Mytilus galloprovincialis MGAL_10B076451 – Cathepsin B-like cysteine proteinase [A0A8B6DHE3]

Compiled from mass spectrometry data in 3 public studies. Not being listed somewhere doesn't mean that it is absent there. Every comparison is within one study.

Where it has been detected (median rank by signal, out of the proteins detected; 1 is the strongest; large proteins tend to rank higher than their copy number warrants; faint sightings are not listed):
hemocytes | no. 370 of 1100 (1 study)
oocytes | no. 590 of 2700 (1 study)
gill | no. 840 of 3600 (1 study)